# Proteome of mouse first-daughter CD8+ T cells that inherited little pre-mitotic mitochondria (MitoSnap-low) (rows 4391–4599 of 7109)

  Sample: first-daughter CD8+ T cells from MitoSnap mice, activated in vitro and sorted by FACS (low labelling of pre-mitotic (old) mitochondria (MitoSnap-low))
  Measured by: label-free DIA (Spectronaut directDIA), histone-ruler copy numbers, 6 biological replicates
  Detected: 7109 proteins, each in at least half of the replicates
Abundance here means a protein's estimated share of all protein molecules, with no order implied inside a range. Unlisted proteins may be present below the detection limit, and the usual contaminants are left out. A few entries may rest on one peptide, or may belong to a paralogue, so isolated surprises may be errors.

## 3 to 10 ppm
  Actr8 Actin-related protein 8
  Agfg2 Arf-GAP domain and FG repeat-containing protein 2
  Akt1s1 Proline-rich AKT1 substrate 1
  Anapc11 Anaphase-promoting complex subunit 11
  Arfgef2 Brefeldin A-inhibited guanine nucleotide-exchange protein 2
  Art2b T-cell ecto-ADP-ribosyltransferase 2
  Asb6 Ankyrin repeat and SOCS box protein 6
  Baz2a Bromodomain adjacent to zinc finger domain protein 2A
  Bet1l BET1-like protein
  Blm RecQ-like DNA helicase BLM
  Brap BRCA1-associated protein
  Brd3 Bromodomain-containing protein 3
  Brd7 Bromodomain-containing protein 7
  Brd8 Bromodomain-containing protein 8
  Ca2 Carbonic anhydrase 2
  Caap1 Caspase activity and apoptosis inhibitor 1
  Camk2g Calcium/calmodulin-dependent protein kinase type II subunit gamma
  Carmil2 Capping protein, Arp2/3 and myosin-I linker protein 2
  Ccny Cyclin-Y
  Ccr7 C-C chemokine receptor type 7
  Cdca2 Cell division cycle-associated protein 2
  Cdkal1 Threonylcarbamoyladenosine tRNA methylthiotransferase
  Cdkn1b Cyclin-dependent kinase inhibitor 1B
  Cenpc Centromere protein C
  Cenpq Centromere protein Q
  Cep85 Centrosomal protein of 85 kDa
  Cgas Cyclic GMP-AMP synthase
  Chchd6 MICOS complex subunit Mic25
  Chd7 Chromodomain-helicase-DNA-binding protein 7
  Ciao3 Cytosolic iron-sulfur assembly component 3
  COA4 Cytochrome c oxidase assembly factor 4 homolog, mitochondrial
  Cog8 Conserved oligomeric Golgi complex subunit 8
  Col1a1 Collagen alpha-1(I) chain
  Coq4 Ubiquinone biosynthesis protein COQ4 homolog, mitochondrial
  Coq7 NADPH-dependent 3-demethoxyubiquinone 3-hydroxylase, mitochondrial
  Daxx Death domain-associated protein 6
  Dcaf5 DDB1- and CUL4-associated factor 5
  Ddx3y ATP-dependent RNA helicase DDX3Y
  Dffb DNA fragmentation factor subunit beta
  Dip2b Disco-interacting protein 2 homolog B
  Dpm3 Dolichol-phosphate mannosyltransferase subunit 3
  Dytn Dystrotelin
  Eef1akmt4-Ece2 EEF1AKMT4-ECE2 readthrough transcript protein
  Eef2kmt Protein-lysine N-methyltransferase EEF2KMT
  Efr3a Protein EFR3 homolog A
  Ehmt1 Histone-lysine N-methyltransferase EHMT1
  Eif4e3 Eukaryotic translation initiation factor 4E type 3
  Elf2 ETS-related transcription factor Elf-2
  Engase Cytosolic endo-beta-N-acetylglucosaminidase
  Enpp4 Bis(5'-adenosyl)-triphosphatase enpp4
  Epm2aip1 EPM2A-interacting protein 1
  Erbin Erbin
  F8a1 40-kDa huntingtin-associated protein
  Fadd FAS-associated death domain protein
  Fam210a Protein FAM210A
  Fbxo3 F-box only protein 3
  Fbxw11 F-box/WD repeat-containing protein 11
  Fdft1 Squalene synthase
  Fhod1 FH1/FH2 domain-containing protein 1
  Fibp Acidic fibroblast growth factor intracellular-binding protein
  Fmc1 Protein FMC1 homolog
  Fmod Fibromodulin
  Focad Focadhesin
  Gaa Lysosomal alpha-glucosidase
  Galnt6 Polypeptide N-acetylgalactosaminyltransferase 6
  Galt Galactose-1-phosphate uridylyltransferase
  Gbe1 1,4-alpha-glucan-branching enzyme
  Gmeb2 Glucocorticoid modulatory element-binding protein 2
  Gng12 Guanine nucleotide-binding protein G(I)/G(S)/G(O) subunit gamma-12
  Gnpat Dihydroxyacetone phosphate acyltransferase
  Gpatch8 G patch domain-containing protein 8
  Gtf2h3 General transcription factor IIH subunit 3
  Gys1 Glycogen [starch] synthase, muscle
  Heatr5b HEAT repeat-containing protein 5B
  Hgs Hepatocyte growth factor-regulated tyrosine kinase substrate
  Hmgcr 3-hydroxy-3-methylglutaryl-coenzyme A reductase
  Hs2st1 Heparan sulfate 2-O-sulfotransferase 1
  Hsd11b1 11-beta-hydroxysteroid dehydrogenase 1
  Hsf1 Heat shock factor protein 1
  Htt Huntingtin
  Iba57 Iron-sulfur cluster assembly factor IBA57, mitochondrial
  Icos Inducible T-cell costimulator
  Ifitm3 Interferon-induced transmembrane protein 3
  Ifngr1 Interferon gamma receptor 1
  Il10rb Interleukin-10 receptor subunit beta
  Impact Protein IMPACT
  Ipo8 Importin-8
  Irf2 Interferon regulatory factor 2
  Irf9 Interferon regulatory factor 9
  Itgav Integrin alpha-V
  Katnb1 Katanin p80 WD40 repeat-containing subunit B1
  Kcmf1 E3 ubiquitin-protein ligase KCMF1
  Kiaa2013 Uncharacterized protein KIAA2013
  Mapk8 Mitogen-activated protein kinase 8
  Maz Myc-associated zinc finger protein
  Mbd1 Methyl-CpG-binding domain protein 1
  Mbd4 Methyl-CpG-binding domain protein 4
  Mcat Malonyl-CoA-acyl carrier protein transacylase, mitochondrial
  Mcm3ap Germinal-center associated nuclear protein
  Med1 Mediator of RNA polymerase II transcription subunit 1
  Med30 Mediator of RNA polymerase II transcription subunit 30
  Mettl14 N(6)-adenosine-methyltransferase non-catalytic subunit METTL14
  Mettl21A Protein N-lysine methyltransferase METTL21A
  Mgat2 Alpha-1,6-mannosyl-glycoprotein 2-beta-N-acetylglucosaminyltransferase
  Mlf2 Myeloid leukemia factor 2
  Mlst8 Target of rapamycin complex subunit LST8
  Mmgt1 ER membrane protein complex subunit 5
  Mpp7 MAGUK p55 subfamily member 7
  Mtf2 Metal-response element-binding transcription factor 2
  Mtg1 Mitochondrial ribosome-associated GTPase 1
  Mtmr9 Myotubularin-related protein 9
  Naga Alpha-N-acetylgalactosaminidase
  Nckap1 Nck-associated protein 1
  Nkap NF-kappa-B-activating protein
  Nmnat1 Nicotinamide/nicotinic acid mononucleotide adenylyltransferase 1
  Nudt4 Diphosphoinositol polyphosphate phosphohydrolase 2
  Osbpl11 Oxysterol-binding protein-related protein 11
  Otulinl Inactive ubiquitin thioesterase OTULINL
  Oxa1l Mitochondrial inner membrane protein OXA1L
  Pacsin1 Protein kinase C and casein kinase substrate in neurons protein 1
  Parl Presenilin-associated rhomboid-like protein, mitochondrial
  Pde6d Retinal rod rhodopsin-sensitive cGMP 3',5'-cyclic phosphodiesterase subunit delta
  Pggt1b Geranylgeranyl transferase type-1 subunit beta
  Pgm2l1 Glucose 1,6-bisphosphate synthase
  Plcl2 Inactive phospholipase C-like protein 2
  Plin2 Perilipin-2
  Pmm1 Phosphomannomutase 1
  Pms2 Mismatch repair endonuclease PMS2
  Ppp2r2c Serine/threonine-protein phosphatase 2A 55 kDa regulatory subunit B gamma isoform
  Prex1 Phosphatidylinositol 3,4,5-trisphosphate-dependent Rac exchanger 1 protein
  Prpf39 Pre-mRNA-processing factor 39
  Psen1 Presenilin-1
  Psmc3ip Homologous-pairing protein 2 homolog
  Psme4 Proteasome activator complex subunit 4
  Pusl1 tRNA pseudouridine synthase-like 1
  Pwwp3a PWWP domain-containing DNA repair factor 3A
  Qrsl1 Glutamyl-tRNA(Gln) amidotransferase subunit A, mitochondrial
  Rab5if GEL complex subunit OPTI
  Rbm33 RNA-binding protein 33
  Recql5 ATP-dependent DNA helicase Q5
  Rhoj Rho-related GTP-binding protein RhoJ
  Rmnd5a E3 ubiquitin-protein ligase RMND5A
  Rpp14 Ribonuclease P protein subunit p14
  Rps6ka4 Ribosomal protein S6 kinase alpha-4
  Rpusd4 Pseudouridylate synthase RPUSD4, mitochondrial
  Rsrc1 Serine/Arginine-related protein 53
  Rxrb Retinoic acid receptor RXR-beta
  Saxo2 Stabilizer of axonemal microtubules 2
  Sco1 Protein SCO1 homolog, mitochondrial
  Sell L-selectin
  Septin4 Septin-4
  Serpina10 Protein Z-dependent protease inhibitor
  Setd1a Histone-lysine N-methyltransferase SETD1A
  Sfswap Splicing factor, suppressor of white-apricot homolog
  Sh2d3c SH2 domain-containing protein 3C
  Sh3bp2 SH3 domain-binding protein 2
  Shoc2 Leucine-rich repeat protein SHOC-2
  Sike1 Suppressor of IKBKE 1
  Sirt1 NAD-dependent protein deacetylase sirtuin-1
  Ska3 SKA complex subunit 3
  Smg8 Nonsense-mediated mRNA decay factor SMG8
  Spdl1 Protein Spindly
  Spryd7 SPRY domain-containing protein 7
  Ss18 Protein SSXT
  Stard5 StAR-related lipid transfer protein 5
  Suox Sulfite oxidase, mitochondrial
  Taok2 Serine/threonine-protein kinase TAO2
  Tbc1d13 TBC1 domain family member 13
  Tdrd3 Tudor domain-containing protein 3
  Tdrp Testis development-related protein
  Tgfbi Transforming growth factor-beta-induced protein ig-h3
  Thap11 THAP domain-containing protein 11
  Tlk2 Serine/threonine-protein kinase tousled-like 2
  Tmbim6 Bax inhibitor 1
  Tmco6 Transmembrane and coiled-coil domain-containing protein 6
  Tmem106b Transmembrane protein 106B
  Tmem41b Transmembrane protein 41B
  Triap1 TP53-regulated inhibitor of apoptosis 1
  Trip4 Activating signal cointegrator 1
  Trit1 tRNA dimethylallyltransferase
  Trmt11 tRNA (guanine(10)-N(2))-methyltransferase TRMT11
  Trmu Mitochondrial tRNA-specific 2-thiouridylase 1
  Tsen2 tRNA-splicing endonuclease subunit Sen2
  Tsen54 tRNA-splicing endonuclease subunit Sen54
  Tsr3 18S rRNA aminocarboxypropyltransferase
  Ttk Dual specificity protein kinase TTK
  Tube1 Tubulin epsilon chain
  Uap1l1 UDP-N-acetylhexosamine pyrophosphorylase-like protein 1
  Ube3c Ubiquitin-protein ligase E3C
  Ubl3 Ubiquitin-like protein 3
  Uckl1 Uridine-cytidine kinase-like 1
  Uros Uroporphyrinogen-III synthase
  Usf1 Upstream stimulatory factor 1
  Usp48 Ubiquitin carboxyl-terminal hydrolase 48
  Vps11 Vacuolar protein sorting-associated protein 11 homolog
  Vps16 Vacuolar protein sorting-associated protein 16 homolog
  Vps39 Vam6/Vps39-like protein
  Washc2 WASH complex subunit 2
  Washc4 WASH complex subunit 4
  Xdh Xanthine dehydrogenase/oxidase
  Zc3h8 Zinc finger CCCH domain-containing protein 8
  Zfp36l2 mRNA decay activator protein ZFP36L2
  Zfyve19 Abscission/NoCut checkpoint regulator
  Zgpat Zinc finger CCCH-type with G patch domain-containing protein
  Zmym2 Zinc finger MYM-type protein 2
  Znf148 Zinc finger protein 148
  Znf22 Zinc finger protein 22
  Znf511 Zinc finger protein 511
  Znfx1 NFX1-type zinc finger-containing protein 1